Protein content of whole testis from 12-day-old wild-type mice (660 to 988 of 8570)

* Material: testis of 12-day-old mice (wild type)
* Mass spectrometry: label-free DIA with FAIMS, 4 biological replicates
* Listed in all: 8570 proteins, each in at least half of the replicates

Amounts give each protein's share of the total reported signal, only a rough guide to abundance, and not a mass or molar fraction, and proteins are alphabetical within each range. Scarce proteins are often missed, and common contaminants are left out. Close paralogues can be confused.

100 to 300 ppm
Aars1 (Alanine--tRNA ligase, cytoplasmic) [Q8BGQ7]; Abce1 (ATP-binding cassette sub-family E member 1) [P61222]; Abcf1 (ATP-binding cassette sub-family F member 1) [Q6P542]; Abracl (Costars family protein ABRACL) [Q4KML4]; Acaca (Acetyl-CoA carboxylase 1) [Q5SWU9]; Acads (Short-chain specific acyl-CoA dehydrogenase, mitochondrial) [Q07417]; Acadvl (Very long-chain specific acyl-CoA dehydrogenase, mitochondrial) [P50544]; Acot1 (Acyl-coenzyme A thioesterase 1) [O55137]; Acsf2 (Medium-chain acyl-CoA ligase ACSF2, mitochondrial) [Q8VCW8]; Actl6a (Actin-like protein 6A) [Q9Z2N8]; Actr1b (Beta-centractin) [Q8R5C5]; Add3 (Gamma-adducin) [Q9QYB5]; Afg2a (ATPase family gene 2 protein homolog A) [Q3UMC0]; Afp (Alpha-fetoprotein) [P02772]; Agpat4 (1-acyl-sn-glycerol-3-phosphate acyltransferase delta) [Q8K4X7]; Ak3 (GTP:AMP phosphotransferase AK3, mitochondrial) [Q9WTP7]; Akr7a2 (Aflatoxin B1 aldehyde reductase member 2) [Q8CG76]; Aldh1b1 (Aldehyde dehydrogenase X, mitochondrial) [Q9CZS1]; Aldh6a1 (Methylmalonate-semialdehyde/malonate-semialdehyde dehydrogenase [acylating], mitochondrial) [Q9EQ20]; Aldh7a1 (Alpha-aminoadipic semialdehyde dehydrogenase) [Q9DBF1]; Ankle2 (Ankyrin repeat and LEM domain-containing protein 2) [Q6P1H6]; Anxa4 (Annexin A4) [P97429]; Ap1g1 (AP-1 complex subunit gamma-1) [P22892]; Ap1m1 (AP-1 complex subunit mu-1) [P35585]; Ap2a1 (AP-2 complex subunit alpha-1) [P17426]; Ap2m1 (AP-2 complex subunit mu) [P84091].
Apoa4 (Apolipoprotein A-IV) [P06728]; Apoe (Apolipoprotein E) [P08226]; Apoh (Beta-2-glycoprotein 1) [Q01339]; Arf4 (ADP-ribosylation factor 4) [P61750]; Arhgap1 (Rho GTPase-activating protein 1) [Q5FWK3]; Arpc1b (Actin-related protein 2/3 complex subunit 1B) [Q9WV32]; Arpc2 (Actin-related protein 2/3 complex subunit 2) [Q9CVB6]; Arpc3 (Actin-related protein 2/3 complex subunit 3) [Q9JM76]; Asns (Asparagine synthetase [glutamine-hydrolyzing]) [Q61024]; Atad3a (ATPase family AAA domain-containing protein 3A) [Q925I1]; Atp5pd (ATP synthase peripheral stalk subunit d, mitochondrial) [Q9DCX2]; Atp5pf (ATP synthase peripheral stalk subunit F6, mitochondrial) [P97450]; Atp6v1b2 (V-type proton ATPase subunit B, brain isoform) [P62814]; Atxn10 (Ataxin-10) [P28658]; Bag6 (Large proline-rich protein BAG6) [Q9Z1R2]; Bclaf1 (Bcl-2-associated transcription factor 1) [Q8K019]; Blmh (Bleomycin hydrolase) [Q8R016]; Bzw1 (eIF5-mimic protein 2) [Q9CQC6]; Cad (Multifunctional protein CAD) [B2RQC6]; Calm1/Calm2/Calm3 (Calmodulin-1) [P0DP26]; Canx (Calnexin) [P35564]; Capza2 (F-actin-capping protein subunit alpha-2) [P47754]; Cbr1 (Carbonyl reductase [NADPH] 1) [P48758]; Cbx1 (Chromobox protein homolog 1) [P83917]; Cbx3 (Chromobox protein homolog 3) [P23198]; Cdc37 (Hsp90 co-chaperone Cdc37) [Q61081].
Cdc5l (Cell division cycle 5-like protein) [Q6A068]; Cgn (Cingulin) [P59242]; Ckap5 (Cytoskeleton-associated protein 5) [A2AGT5]; Ckb (Creatine kinase B-type) [Q04447]; Cltb (Clathrin light chain B) [Q6IRU5]; Cndp2 (Cytosolic non-specific dipeptidase) [Q9D1A2]; Col4a5 (Col4a5 protein) [Q63ZW6]; Copb1 (Coatomer subunit beta) [Q9JIF7]; Copg2 (Coatomer subunit gamma-2) [Q9QXK3]; Cops4 (COP9 signalosome complex subunit 4) [O88544]; Cp (Ceruloplasmin) [Q61147]; Cpne1 (Copine-1) [Q8C166]; Cpsf6 (Cleavage and polyadenylation specificity factor subunit 6) [Q6NVF9]; Cpt2 (Carnitine O-palmitoyltransferase 2, mitochondrial) [P52825]; Cryz (Quinone oxidoreductase) [P47199]; Csnk2a1 (Casein kinase II subunit alpha) [Q60737]; Cst12 (Cystatin-12) [Q9DAN8]; Cstb (Cystatin-B) [Q62426]; Cstf2 (Cleavage stimulation factor subunit 2) [Q8BIQ5]; Ctbp1 (C-terminal-binding protein 1) [O88712]; Ctnnbl1 (Beta-catenin-like protein 1) [Q9CWL8]; Ctps1 (CTP synthase 1) [P70698]; Cttn (Src substrate cortactin) [Q60598]; Cul4b (Cullin-4B) [A2A432]; Cyb5b (Cytochrome b5 type B) [Q9CQX2]; Cyp11a1 (Cholesterol side-chain cleavage enzyme, mitochondrial) [Q9QZ82].
Cyrib (CYFIP-related Rac1 interactor B) [Q921M7]; Dbi (Acyl-CoA-binding protein) [P31786]; Ddx39a (ATP-dependent RNA helicase DDX39A) [Q8VDW0]; Ddx4 (ATP-dependent RNA helicase DDX4) [Q61496]; Decr1 (2,4-dienoyl-CoA reductase [(3E)-enoyl-CoA-producing], mitochondrial) [Q9CQ62]; Dek (Protein DEK) [Q7TNV0]; Dhx15 (ATP-dependent RNA helicase DHX15) [O35286]; Dnajc3 (DnaJ homolog subfamily C member 3) [Q91YW3]; Dnajc7 (DnaJ homolog subfamily C member 7) [Q9QYI3]; Dnajc8 (DnaJ homolog subfamily C member 8) [Q6NZB0]; Dnpep (Aspartyl aminopeptidase) [Q9Z2W0]; Dpp3 (Dipeptidyl peptidase 3) [Q99KK7]; Dpysl3 (Dihydropyrimidinase-related protein 3) [Q62188]; Dync1li2 (Cytoplasmic dynein 1 light intermediate chain 2) [Q6PDL0]; Dynlrb1 (Dynein light chain roadblock-type 1) [P62627]; Eci1 (Enoyl-CoA delta isomerase 1, mitochondrial) [P42125]; Ecpas (Proteasome adapter and scaffold protein ECM29) [Q6PDI5]; Eef1e1 (Eukaryotic translation elongation factor 1 epsilon-1) [Q9D1M4]; Eif3a (Eukaryotic translation initiation factor 3 subunit A) [P23116]; Eif3b (Eukaryotic translation initiation factor 3 subunit B) [Q8JZQ9]; Eif3d (Eukaryotic translation initiation factor 3 subunit D) [O70194]; Eif3e (Eukaryotic translation initiation factor 3 subunit E) [P60229]; Eif3f (Eukaryotic translation initiation factor 3 subunit F) [Q9DCH4]; Eif3g (Eukaryotic translation initiation factor 3 subunit G) [Q9Z1D1]; Eif3i (Eukaryotic translation initiation factor 3 subunit I) [Q9QZD9]; Eif3l (Eukaryotic translation initiation factor 3 subunit L) [Q8QZY1].
Eif4b (Eukaryotic translation initiation factor 4B) [Q8BGD9]; Eif4e (Eukaryotic translation initiation factor 4E) [P63073]; Eif4g1 (Eukaryotic translation initiation factor 4 gamma 1) [Q6NZJ6]; Eif6 (Eukaryotic translation initiation factor 6) [O55135]; Esd (S-formylglutathione hydrolase) [Q9R0P3]; Etf1 (Eukaryotic peptide chain release factor subunit 1) [Q8BWY3]; Ewsr1 (RNA-binding protein EWS) [Q61545]; F11r (Junctional adhesion molecule A) [O88792]; Faf1 (FAS-associated factor 1) [P54731]; Fbln5 (Fibulin-5) [Q9WVH9]; Fbn1 (Fibrillin-1) [Q61554]; Fgg (Fibrinogen gamma chain) [Q8VCM7]; Fkbp2 (Peptidyl-prolyl cis-trans isomerase FKBP2) [P45878]; Fkbp6 (Inactive peptidyl-prolyl cis-trans isomerase FKBP6) [Q91XW8]; Fkbp9 (Peptidyl-prolyl cis-trans isomerase FKBP9) [Q9Z247]; Flna (Filamin-A) [Q8BTM8]; Fth1 (Ferritin heavy chain) [P09528]; Fubp3 (Far upstream element (FUSE) binding protein 3) [A2AJ72]; G3bp1 (Ras GTPase-activating protein-binding protein 1) [P97855]; G3bp2 (Ras GTPase-activating protein-binding protein 2) [P97379]; G6pdx (Glucose-6-phosphate 1-dehydrogenase X) [Q00612]; Galk1 (Galactokinase) [Q9R0N0]; Gars1 (Glycine--tRNA ligase) [Q9CZD3]; Gca (Grancalcin) [Q8VC88]; Gcn1 (Stalled ribosome sensor GCN1) [E9PVA8]; Gcna (Germ cell nuclear acidic protein) [A0A1D9BZF0].
Gmfb (Glia maturation factor beta) [Q9CQI3]; Gna11 (Guanine nucleotide-binding protein subunit alpha-11) [P21278]; Gnpda1 (Glucosamine-6-phosphate deaminase 1) [O88958]; Gpd1 (Glycerol-3-phosphate dehydrogenase [NAD(+)], cytoplasmic) [P13707]; Gps1 (COP9 signalosome complex subunit 1) [Q99LD4]; Gpx1 (Glutathione peroxidase 1) [P11352]; Grpel1 (GrpE protein homolog 1, mitochondrial) [Q99LP6]; Gsn (Gelsolin) [P13020]; H1f10 (H1.10 linker histone) [A0A991ENW0]; H2ac21 (Histone H2A type 2-B) [Q64522]; Hat1 (Histone acetyltransferase type B catalytic subunit) [Q8BY71]; Hcfc1 (Host cell factor 1) [Q61191]; Hdhd5 (Haloacid dehalogenase-like hydrolase domain-containing 5) [Q91WM2]; Hdlbp (Vigilin) [Q8VDJ3]; Hk2 (Hexokinase-2) [O08528]; Hsd3b1 (3 beta-hydroxysteroid dehydrogenase/Delta 5-->4-isomerase type 1) [P24815]; Hspa4l (Heat shock 70 kDa protein 4L) [P48722]; Hspg2 (Basement membrane-specific heparan sulfate proteoglycan core protein) [Q05793]; Ilk (Scaffold protein ILK) [O55222]; Ipo7 (Importin-7) [Q9EPL8]; Isoc1 (Isochorismatase domain-containing protein 1) [Q91V64]; Itgb1 (Integrin beta-1) [P09055]; Itpa (Inosine triphosphate pyrophosphatase) [Q9D892]; Ivd (Isovaleryl-CoA dehydrogenase, mitochondrial) [Q9JHI5]; Kars1 (Lysine--tRNA ligase) [Q99MN1]; Kiaa1210 (Acrosomal protein KIAA1210) [E9Q0C6].
Kif5b (Kinesin-1 heavy chain) [Q61768]; Kpna2 (Importin subunit alpha-1) [P52293]; Kras (GTPase KRas) [P32883]; Lamb1 (Laminin subunit beta-1) [P02469]; Lig1 (DNA ligase 1) [P37913]; Lrrc40 (Leucine-rich repeat-containing protein 40) [Q9CRC8]; Lrrc47 (Leucine-rich repeat-containing protein 47) [Q505F5]; Lsm7 (U6 snRNA-associated Sm-like protein LSm7) [Q9CQQ8]; Lta4h (Leukotriene A-4 hydrolase) [P24527]; Lum (Lumican) [P51885]; Mapk3 (Mitogen-activated protein kinase 3) [Q63844]; Marcks (Myristoylated alanine-rich C-kinase substrate) [P26645]; Mars1 (Methionine--tRNA ligase, cytoplasmic) [Q68FL6]; Metap1 (Methionine aminopeptidase 1) [Q8BP48]; Mlec (Malectin) [Q6ZQI3]; Mrto4 (mRNA turnover protein 4 homolog) [Q9D0I8]; Msh6 (DNA mismatch repair protein Msh6) [P54276]; Msn (Moesin) [P26041]; Mtarc2 (Mitochondrial amidoxime reducing component 2) [Q922Q1]; Mtch2 (Mitochondrial carrier homolog 2) [Q791V5]; Mthfd1 (C-1-tetrahydrofolate synthase, cytoplasmic) [Q922D8]; Myl9 (Myosin regulatory light polypeptide 9) [Q9CQ19]; Nampt (Nicotinamide phosphoribosyltransferase) [Q99KQ4]; Nans (N-acetylneuraminate-9-phosphate synthase) [Q99J77]; Nap1l4 (Nucleosome assembly protein 1-like 4) [Q78ZA7]; Nars1 (Asparagine--tRNA ligase, cytoplasmic) [Q8BP47].
Ndufa9 (NADH dehydrogenase [ubiquinone] 1 alpha subcomplex subunit 9, mitochondrial) [Q9DC69]; Ndufs1 (NADH-ubiquinone oxidoreductase 75 kDa subunit, mitochondrial) [Q91VD9]; Ndufs2 (NADH dehydrogenase [ubiquinone] iron-sulfur protein 2, mitochondrial) [Q91WD5]; Ndufs3 (NADH dehydrogenase [ubiquinone] iron-sulfur protein 3, mitochondrial) [Q9DCT2]; Nedd4 (E3 ubiquitin-protein ligase NEDD4) [P46935]; Nedd8 (Ubiquitin-like protein NEDD8) [P29595]; Nenf (Neudesin) [Q9CQ45]; Nid1 (Nidogen-1) [P10493]; Nipsnap2 (Protein NipSnap homolog 2) [O55126]; Nln (Neurolysin, mitochondrial) [Q91YP2]; Npepps (Puromycin-sensitive aminopeptidase) [Q11011]; Nsf (Vesicle-fusing ATPase) [P46460]; Nsfl1c (NSFL1 cofactor p47) [Q9CZ44]; Nsun2 (RNA cytosine C(5)-methyltransferase NSUN2) [Q1HFZ0]; Nudt21 (Cleavage and polyadenylation specificity factor subunit 5) [Q9CQF3]; Nup93 (Nuclear pore complex protein Nup93) [Q8BJ71]; Otub1 (Ubiquitin thioesterase OTUB1) [Q7TQI3]; Oxct1 (Succinyl-CoA:3-ketoacid coenzyme A transferase 1, mitochondrial) [Q9D0K2]; Pafah1b1 (Platelet-activating factor acetylhydrolase IB subunit beta) [P63005]; Pcyox1 (Prenylcysteine oxidase 1) [Q9CQF9]; Pdcd4 (Programmed cell death protein 4) [Q61823]; Pdcd5 (Programmed cell death protein 5) [P56812]; Pdcd6ip (Programmed cell death 6-interacting protein) [Q9WU78]; Pdxdc1 (Pyridoxal-dependent decarboxylase domain-containing protein 1) [Q99K01]; Pea15 (Astrocytic phosphoprotein PEA-15) [Q62048]; Pfas (Phosphoribosylformylglycinamidine synthase) [Q5SUR0].
Pfdn2 (Prefoldin subunit 2) [O70591]; Pfkl (ATP-dependent 6-phosphofructokinase, liver type) [P12382]; Pitrm1 (Presequence protease, mitochondrial) [Q8K411]; Plrg1 (Pleiotropic regulator 1) [Q922V4]; Por (NADPH--cytochrome P450 reductase) [P37040]; Ppat (Amidophosphoribosyltransferase) [Q8CIH9]; Ppp1ca (Serine/threonine-protein phosphatase PP1-alpha catalytic subunit) [P62137]; Ppp2r2a (Serine/threonine-protein phosphatase 2A 55 kDa regulatory subunit B alpha isoform) [Q6P1F6]; Prmt1 (Protein arginine N-methyltransferase 1) [Q9JIF0]; Prpf6 (Pre-mRNA-processing factor 6) [Q91YR7]; Prpf8 (Pre-mRNA-processing-splicing factor 8) [Q99PV0]; Prps1 (Ribose-phosphate pyrophosphokinase 1) [Q9D7G0]; Psip1 (PC4 and SFRS1-interacting protein) [Q99JF8]; Psmb1 (Proteasome subunit beta type-1) [O09061]; Psmc2 (26S proteasome regulatory subunit 7) [P46471]; Psmc5 (26S proteasome regulatory subunit 8) [P62196]; Psmd1 (26S proteasome non-ATPase regulatory subunit 1) [Q3TXS7]; Psmd12 (26S proteasome non-ATPase regulatory subunit 12) [Q9D8W5]; Psmd3 (26S proteasome non-ATPase regulatory subunit 3) [P14685]; Psmd4 (26S proteasome non-ATPase regulatory subunit 4) [O35226]; Psmd6 (26S proteasome non-ATPase regulatory subunit 6) [Q99JI4]; Psmd7 (26S proteasome non-ATPase regulatory subunit 7) [P26516]; Psme2 (Proteasome activator complex subunit 2) [P97372]; Puf60 (Poly(U)-binding-splicing factor PUF60) [Q3UEB3]; Rab14 (Ras-related protein Rab-14) [Q91V41]; Rab1a (Ras-related protein Rab-1A) [P62821].
Rab2a (Ras-related protein Rab-2A) [P53994]; Rangap1 (Ran GTPase-activating protein 1) [P46061]; Rbm14 (RNA-binding protein 14) [Q8C2Q3]; Rbm3 (RNA-binding protein 3) [O89086]; Rbm39 (RNA-binding protein 39) [Q8VH51]; Rcc1 (Regulator of chromosome condensation) [Q8VE37]; Rfc2 (Replication factor C subunit 2) [Q9WUK4]; Rnps1 (RNA-binding protein with serine-rich domain 1) [Q99M28]; Rpa3 (Replication protein A 14 kDa subunit) [Q9CQ71]; Rpia (Ribose-5-phosphate isomerase) [P47968]; Rpl21 (Large ribosomal subunit protein eL21) [O09167]; Rpl37a (Large ribosomal subunit protein eL43) [P61514]; Rps23 (Small ribosomal subunit protein uS12) [P62267]; Rps7 (Small ribosomal subunit protein eS7) [P62082]; Ruvbl1 (RuvB-like 1) [P60122]; Safb (Scaffold attachment factor B1) [D3YXK2]; Safb2 (Scaffold attachment factor B2) [Q80YR5]; Scrn2 (Secernin-2) [Q8VCA8]; Sec22b (Vesicle-trafficking protein SEC22b) [O08547]; Sec23ip (SEC23-interacting protein) [Q6NZC7]; Sec31a (Protein transport protein Sec31A) [Q3UPL0]; Selenbp1 (Methanethiol oxidase) [P17563]; Septin9 (Septin-9) [Q80UG5]; Serbp1 (SERPINE1 mRNA-binding protein 1) [Q9CY58]; Serpina1d (Alpha-1-antitrypsin 1-4) [Q00897]; Sesn2 (Sestrin-2) [P58043].
Sf3a1 (Splicing factor 3A subunit 1) [Q8K4Z5]; Sf3a3 (Splicing factor 3A subunit 3) [Q9D554]; Sf3b2 (Splicing factor 3B subunit 2) [Q3UJB0]; Shmt1 (Serine hydroxymethyltransferase, cytosolic) [P50431]; Shmt2 (Serine hydroxymethyltransferase, mitochondrial) [Q9CZN7]; Slc25a11 (Mitochondrial 2-oxoglutarate/malate carrier protein) [Q9CR62]; Slc7a5 (Large neutral amino acids transporter small subunit 1) [Q9Z127]; Smarca1 (SWI/SNF-related matrix-associated actin-dependent regulator of chromatin subfamily A member 1) [Q6PGB8]; Smarca5 (SWI/SNF-related matrix-associated actin-dependent regulator of chromatin subfamily A member 5) [Q91ZW3]; Snrnp40 (U5 small nuclear ribonucleoprotein 40 kDa protein) [Q6PE01]; Snrpa1 (U2 small nuclear ribonucleoprotein A') [P57784]; Snrpc (U1 small nuclear ribonucleoprotein C) [Q62241]; Snrpd1 (Small nuclear ribonucleoprotein Sm D1) [P62315]; Snu13 (NHP2-like protein 1) [Q9D0T1]; Snx3 (Sorting nexin-3) [O70492]; Spcs2 (Signal peptidase complex subunit 2) [Q9CYN2]; Sri (Sorcin) [Q6P069]; Srm (Spermidine synthase) [Q64674]; Srrm2 (Serine/arginine repetitive matrix protein 2) [Q8BTI8]; Srsf5 (Serine/arginine-rich splicing factor 5) [O35326]; Ssr1 (Translocon-associated protein subunit alpha) [Q9CY50]; Ssr4 (Translocon-associated protein subunit delta) [Q62186]; Ssrp1 (FACT complex subunit SSRP1) [Q08943]; St13 (Hsc70-interacting protein) [Q99L47]; Stim1 (Stromal interaction molecule 1) [P70302]; Stt3b (Dolichyl-diphosphooligosaccharide--protein glycosyltransferase subunit STT3B) [Q3TDQ1].
Supt16h (FACT complex subunit SPT16) [Q920B9]; Syap1 (Synapse-associated protein 1) [Q9D5V6]; Syncrip (Heterogeneous nuclear ribonucleoprotein Q) [Q7TMK9]; Tardbp (TAR DNA-binding protein 43) [Q921F2]; Tbca (Tubulin-specific chaperone A) [P48428]; Tbcb (Tubulin-folding cofactor B) [Q9D1E6]; Tbl2 (Transducin beta-like protein 2) [Q9R099]; Tex30 (Testis-expressed protein 30) [Q3TUU5]; Tfrc (Transferrin receptor protein 1) [Q62351]; Tgm2 (Protein-glutamine gamma-glutamyltransferase 2) [P21981]; Tm9sf5 (Transmembrane 9 superfamily member) [A2AFI6]; Tma7 (Translation machinery-associated protein 7) [Q8K003]; Tmed9 (Transmembrane emp24 domain-containing protein 9) [Q99KF1]; Tnpo1 (Transportin-1) [Q8BFY9]; Tnpo2 (Transportin-2) [Q99LG2]; Tomm70 (Mitochondrial import receptor subunit TOM70) [Q9CZW5]; Top1 (DNA topoisomerase 1) [Q04750]; Tpd52l2 (Tumor protein D54) [Q9CYZ2]; Tpm3-rs7 (Tropomyosin 3, related sequence 7) [D3Z2H9]; Tpr (Nucleoprotein TPR) [F6ZDS4]; Trap1 (Heat shock protein 75 kDa, mitochondrial) [Q9CQN1]; Tsnax (Translin-associated protein X) [Q9QZE7]; Txndc12 (Thioredoxin domain-containing protein 12) [Q9CQU0]; Txndc5 (Thioredoxin domain-containing protein 5) [Q91W90]; Uba2 (SUMO-activating enzyme subunit 2) [Q9Z1F9]; Uba6 (Ubiquitin-like modifier-activating enzyme 6) [Q8C7R4].
Ube2d2 (Ubiquitin-conjugating enzyme E2 D2) [P62838]; Ube2m (NEDD8-conjugating enzyme Ubc12) [P61082]; Ubl5 (Ubiquitin-like protein 5) [Q9EPV8]; Ubxn1 (UBX domain-containing protein 1) [Q922Y1]; Ufm1 (Ubiquitin-fold modifier 1) [P61961]; Uggt1 (UDP-glucose:glycoprotein glucosyltransferase 1) [Q6P5E4]; Upf1 (Regulator of nonsense transcripts 1) [Q9EPU0]; Uqcr10 (Cytochrome b-c1 complex subunit 9) [Q8R1I1]; Uqcrb (Cytochrome b-c1 complex subunit 7) [Q9D855]; Uso1 (General vesicular transport factor p115) [Q9Z1Z0]; Usp14 (Ubiquitin carboxyl-terminal hydrolase 14) [Q9JMA1]; Usp7 (Ubiquitin carboxyl-terminal hydrolase 7) [Q6A4J8]; Usp9x (Ubiquitin carboxyl-terminal hydrolase 9X) [P70398]; Usp9y (Ubiquitin carboxyl-terminal hydrolase 9Y) [F8VPU6]; Xpnpep1 (Xaa-Pro aminopeptidase 1) [Q6P1B1]; Ykt6 (Synaptobrevin homolog YKT6) [Q9CQW1]; Znf207 (BUB3-interacting and GLEBS motif-containing protein ZNF207) [Q9JMD0].